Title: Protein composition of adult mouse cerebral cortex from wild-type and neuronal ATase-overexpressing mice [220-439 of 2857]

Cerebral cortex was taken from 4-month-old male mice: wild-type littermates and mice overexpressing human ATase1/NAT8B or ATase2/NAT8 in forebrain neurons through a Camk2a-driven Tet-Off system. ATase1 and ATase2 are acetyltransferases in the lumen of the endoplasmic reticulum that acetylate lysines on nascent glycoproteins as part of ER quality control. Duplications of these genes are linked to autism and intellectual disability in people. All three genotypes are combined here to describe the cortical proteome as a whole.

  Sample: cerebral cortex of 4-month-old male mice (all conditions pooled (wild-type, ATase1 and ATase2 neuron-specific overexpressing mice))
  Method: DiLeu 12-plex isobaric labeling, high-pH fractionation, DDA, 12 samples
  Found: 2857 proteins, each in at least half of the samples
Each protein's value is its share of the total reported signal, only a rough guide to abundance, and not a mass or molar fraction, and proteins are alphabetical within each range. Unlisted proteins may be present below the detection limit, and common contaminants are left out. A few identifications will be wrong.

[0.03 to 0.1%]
  Abhd12 (Lysophosphatidylserine lipase ABHD12)
  Acot7 (Cytosolic acyl coenzyme A thioester hydrolase)
  Acsl6 (Long-chain-fatty-acid--CoA ligase 6)
  Actr3 (Actin-related protein 3)
  Add2 (Beta-adducin)
  Akap5 (A-kinase anchor protein 5)
  Akr1b1 (Aldo-keto reductase family 1 member B1)
  Aldh6a1 (Methylmalonate-semialdehyde/malonate-semialdehyde dehydrogenase [acylating], mitochondrial)
  Amph (Amphiphysin)
  Ap1g1 (AP-1 complex subunit gamma-1)
  Ap2a2 (AP-2 complex subunit alpha-2)
  Ap3b2 (AP-3 complex subunit beta-2)
  Apoe (Apolipoprotein E)
  App (Amyloid-beta precursor protein)
  Arhgdia (Rho GDP-dissociation inhibitor 1)
  Arpc1a (Actin-related protein 2/3 complex subunit 1A)
  Arpc2 (Actin-related protein 2/3 complex subunit 2)
  Atl1 (Atlastin-1)
  Atp1b2 (Sodium/potassium-transporting ATPase subunit beta-2)
  Atp2b4 (Plasma membrane calcium-transporting ATPase 4)
  Atp5mg (ATP synthase F(0) complex subunit g, mitochondrial)
  Atp5po (ATP synthase peripheral stalk subunit OSCP, mitochondrial)
  Atp6v0d1 (V-type proton ATPase subunit d 1)
  Atp6v1d (V-type proton ATPase subunit D)
  Atp6v1h (V-type proton ATPase subunit H)
  Atp8a1 (Phospholipid-transporting ATPase IA)
  Bpnt1 (3'(2'),5'-bisphosphate nucleotidase 1)
  Btbd8 (BTB/POZ domain-containing protein 8)
  Ca2 (Carbonic anhydrase 2)
  Cacna2d1 (Voltage-dependent calcium channel subunit alpha-2/delta-1)
  Cand1 (Cullin-associated NEDD8-dissociated protein 1)
  Cap2 (Adenylyl cyclase-associated protein 2)
  Capzb (F-actin-capping protein subunit beta)
  Ccdc177 (Coiled-coil domain-containing protein 177)
  Cct4 (T-complex protein 1 subunit delta)
  Cct5 (T-complex protein 1 subunit epsilon)
  Clasp2 (CLIP-associating protein 2)
  Clip2 (CAP-Gly domain-containing linker protein 2)
  Coro1b (Coronin-1B)
  Coro2b (Coronin-2B)
  Cox4i1 (Cytochrome c oxidase subunit 4 isoform 1, mitochondrial)
  Cox5b (Cytochrome c oxidase subunit 5B, mitochondrial)
  Ctbp1 (C-terminal-binding protein 1)
  Ctnna2 (Catenin alpha-2)
  Ctnnb1 (Catenin beta-1)
  Ctnnd2 (Catenin delta-2)
  Cttn (Src substrate cortactin)
  Cycs (Cytochrome c, somatic)
  Dars1 (Aspartate--tRNA ligase, cytoplasmic)
  Dclk1 (Serine/threonine-protein kinase DCLK1)
  Dctn2 (Dynactin subunit 2)
  Ddah1 (N(G),N(G)-dimethylarginine dimethylaminohydrolase 1)
  Ddx5 (Probable ATP-dependent RNA helicase DDX5)
  Dlg3 (Disks large homolog 3)
  Dnajc6 (Auxilin)
  Dpp10 (Inactive dipeptidyl peptidase 10)
  Dpysl3 (Dihydropyrimidinase-related protein 3)
  Dpysl4 (Dihydropyrimidinase-related protein 4)
  Dpysl5 (Dihydropyrimidinase-related protein 5)
  Dst (Dystonin)
  Eef1a2 (Elongation factor 1-alpha 2)
  Eef1g (Elongation factor 1-gamma)
  Eif3a (Eukaryotic translation initiation factor 3 subunit A)
  Eif4a1 (Eukaryotic initiation factor 4A-I)
  Eif4h (Eukaryotic translation initiation factor 4H)
  Epb41l2 (Band 4.1-like protein 2)
  Epn1 (Epsin-1)
  Eprs1 (Bifunctional glutamate/proline--tRNA ligase)
  Erc2 (ERC protein 2)
  Fkbp4 (Peptidyl-prolyl cis-trans isomerase FKBP4)
  G3bp2 (Ras GTPase-activating protein-binding protein 2)
  Gatd3 (Glutamine amidotransferase-like class 1 domain-containing protein 3, mitochondrial)
  Gda (Guanine deaminase)
  Gdi2 (Rab GDP dissociation inhibitor beta)
  Git1 (ARF GTPase-activating protein GIT1)
  Gmps (GMP synthase [glutamine-hydrolyzing])
  Gnai1 (Guanine nucleotide-binding protein G(i) subunit alpha-1)
  Gnaq (Guanine nucleotide-binding protein G(q) subunit alpha)
  Gnb1 (Guanine nucleotide-binding protein G(I)/G(S)/G(T) subunit beta-1)
  Gnb4 (Guanine nucleotide-binding protein subunit beta-4)
  Gpd1 (Glycerol-3-phosphate dehydrogenase [NAD(+)], cytoplasmic)
  Gpr158 (Metabotropic glycine receptor)
  Grb2 (Growth factor receptor-bound protein 2)
  Gria2 (Glutamate receptor 2)
  Gripap1 (GRIP1-associated protein 1)
  Grm2 (Metabotropic glutamate receptor 2)
  Grm3 (Metabotropic glutamate receptor 3)
  H3-3a/H3c2/H3c1/… (Histone H3.3)
  Hapln1 (Hyaluronan and proteoglycan link protein 1)
  Hnrnpa3 (Heterogeneous nuclear ribonucleoprotein A3)
  Hnrnph2 (Heterogeneous nuclear ribonucleoprotein H2)
  Hnrnpk (Heterogeneous nuclear ribonucleoprotein K)
  Hnrnpl (Heterogeneous nuclear ribonucleoprotein L)
  Hnrnpll (Heterogeneous nuclear ribonucleoprotein L-like)
  Hpca (Neuron-specific calcium-binding protein hippocalcin)
  Hsp90b1 (Endoplasmin)
  Hspa9 (Stress-70 protein, mitochondrial)
  Hspd1 (60 kDa heat shock protein, mitochondrial)
  Hspg2 (Basement membrane-specific heparan sulfate proteoglycan core protein)
  Hsph1 (Heat shock protein 105 kDa)
  Iars2 (Isoleucine--tRNA ligase, mitochondrial)
  Impa1 (Inositol monophosphatase 1)
  Iqsec1 (IQ motif and SEC7 domain-containing protein 1)
  Itpka (Inositol-trisphosphate 3-kinase A)
  Itpr1 (Inositol 1,4,5-trisphosphate-gated calcium channel ITPR1)
  Kbtbd11 (Kelch repeat and BTB domain-containing protein 11)
  Kpnb1 (Importin subunit beta-1)
  Lap3 (Cytosol aminopeptidase)
  Ldha (L-lactate dehydrogenase A chain)
  Lin7a (Protein lin-7 homolog A)
  Lta4h (Leukotriene A-4 hydrolase)
  Map1s (Microtubule-associated protein 1S)
  Mapt (Microtubule-associated protein tau)
  Mark2 (Serine/threonine-protein kinase MARK2)
  Matr3 (Matrin-3)
  Mgll (Monoglyceride lipase)
  Mink1 (Misshapen-like kinase 1)
  Mobp (Myelin-associated oligodendrocyte basic protein)
  Mog (Myelin-oligodendrocyte glycoprotein)
  Mpp2 (MAGUK p55 subfamily member 2)
  Msn (Moesin)
  Mtch2 (Mitochondrial carrier homolog 2)
  Mtcl3 (Microtubule cross-linking factor 3)
  Mtco2 (Cytochrome c oxidase subunit 2)
  Nbea (Neurobeachin)
  Ndufa12 (NADH dehydrogenase [ubiquinone] 1 alpha subcomplex subunit 12)
  Ndufa9 (NADH dehydrogenase [ubiquinone] 1 alpha subcomplex subunit 9, mitochondrial)
  Ndufs2 (NADH dehydrogenase [ubiquinone] iron-sulfur protein 2, mitochondrial)
  Ndufv1 (NADH dehydrogenase [ubiquinone] flavoprotein 1, mitochondrial)
  Ngef (Ephexin-1)
  Nono (Non-POU domain-containing octamer-binding protein)
  Nptx1 (Neuronal pentraxin-1)
  Ntm (Neurotrimin)
  Numbl (Numb-like protein)
  Ogt (UDP-N-acetylglucosamine--peptide N-acetylglucosaminyltransferase 110 kDa subunit)
  Opa1 (Dynamin-like GTPase OPA1, mitochondrial)
  Oxct1 (Succinyl-CoA:3-ketoacid coenzyme A transferase 1, mitochondrial)
  Pacs1 (Phosphofurin acidic cluster sorting protein 1)
  Pacsin1 (Protein kinase C and casein kinase substrate in neurons protein 1)
  Pde2a (cGMP-dependent 3',5'-cyclic phosphodiesterase)
  Pdia3 (Protein disulfide-isomerase A3)
  Pdxk (Pyridoxal kinase)
  Pdxp (Chronophin)
  Pfkp (ATP-dependent 6-phosphofructokinase, platelet type)
  Phactr1 (Phosphatase and actin regulator 1)
  Phf24 (PHD finger protein 24)
  Phgdh (D-3-phosphoglycerate dehydrogenase)
  Phyhip (Phytanoyl-CoA hydroxylase-interacting protein)
  Phyhipl (Phytanoyl-CoA hydroxylase-interacting protein-like)
  Pi4ka (Phosphatidylinositol 4-kinase alpha)
  Ppfia3 (Liprin-alpha-3)
  Ppia (Peptidyl-prolyl cis-trans isomerase A)
  Ppp1r1b (Protein phosphatase 1 regulatory subunit 1B)
  Ppp1r7 (Protein phosphatase 1 regulatory subunit 7)
  Ppp2cb/Ppp2ca (Serine/threonine-protein phosphatase 2A catalytic subunit beta isoform)
  Prdx5 (Peroxiredoxin-5, mitochondrial)
  Prkcb (Protein kinase C beta type)
  Psat1 (Phosphoserine aminotransferase)
  Psma1 (Proteasome subunit alpha type-1)
  Psmb5 (Proteasome subunit beta type-5)
  Psmd1 (26S proteasome non-ATPase regulatory subunit 1)
  Psmd2 (26S proteasome non-ATPase regulatory subunit 2)
  Pspc1 (Paraspeckle component 1)
  Ptk2b (Protein-tyrosine kinase 2-beta)
  Pygm (Glycogen phosphorylase, muscle form)
  Rab1b (Ras-related protein Rab-1B)
  Rab2a (Ras-related protein Rab-2A)
  Rab3gap1 (Rab3 GTPase-activating protein catalytic subunit)
  Rpl10/Rpl10l (Large ribosomal subunit protein uL16)
  Rpl4 (Large ribosomal subunit protein uL4)
  Rpl5 (Large ribosomal subunit protein uL18)
  Rps3a (Small ribosomal subunit protein eS1)
  Rps4x (Small ribosomal subunit protein eS4)
  Rtn3 (Reticulon-3)
  Rtn4 (Reticulon-4)
  Rufy3 (Protein RUFY3)
  Scn2a (Sodium channel protein type 2 subunit alpha)
  Scrn1 (Secernin-1)
  Sdhb (Succinate dehydrogenase [ubiquinone] iron-sulfur subunit, mitochondrial)
  Septin3 (Neuronal-specific septin-3)
  Septin7 (Septin-7)
  Septin9 (Septin-9)
  Sfxn3 (Sideroflexin-3)
  Sgip1 (SH3-containing GRB2-like protein 3-interacting protein 1)
  Sh3glb2 (Endophilin-B2)
  Shank2 (SH3 and multiple ankyrin repeat domains protein 2)
  Shank3 (SH3 and multiple ankyrin repeat domains protein 3)
  Sipa1l1 (Signal-induced proliferation-associated 1-like protein 1)
  Sirt2 (NAD-dependent protein deacetylase sirtuin-2)
  Slc17a7 (Vesicular glutamate transporter 1)
  Slc3a2 (Amino acid transporter heavy chain SLC3A2)
  Slc4a10 (Sodium-driven chloride bicarbonate exchanger)
  Slc4a4 (Electrogenic sodium bicarbonate cotransporter 1)
  Slc8a2 (Sodium/calcium exchanger 2)
  Sorbs2 (Sorbin and SH3 domain-containing protein 2)
  Stx1a (Syntaxin-1A)
  Sv2a (Synaptic vesicle glycoprotein 2A)
  Syn2 (Synapsin-2)
  Tecpr1 (Tectonin beta-propeller repeat-containing protein 1)
  Thy1 (Thy-1 membrane glycoprotein)
  Tkt (Transketolase)
  Tln1 (Talin-1)
  Tln2 (Talin-2)
  Tppp (Tubulin polymerization-promoting protein)
  Trim2 (Tripartite motif-containing protein 2)
  Trio (Triple functional domain protein)
  Tubb5 (Tubulin beta-5 chain)
  Ube2o ((E3-independent) E2 ubiquitin-conjugating enzyme UBE2O)
  Uchl1 (Ubiquitin carboxyl-terminal hydrolase isozyme L1)
  Upf1 (Regulator of nonsense transcripts 1)
  Uqcrb (Cytochrome b-c1 complex subunit 7)
  Uqcrc2 (Cytochrome b-c1 complex subunit 2, mitochondrial)
  Uqcrfs1 (Cytochrome b-c1 complex subunit Rieske, mitochondrial)
  Usp5 (Ubiquitin carboxyl-terminal hydrolase 5)
  Usp9x (Ubiquitin carboxyl-terminal hydrolase 9X)
  Vdac2 (Non-selective voltage-gated ion channel VDAC2)
  Vim (Vimentin)
  Wdr1 (WD repeat-containing protein 1)
  Ywhab (14-3-3 protein beta/alpha)
  Ywhag (14-3-3 protein gamma)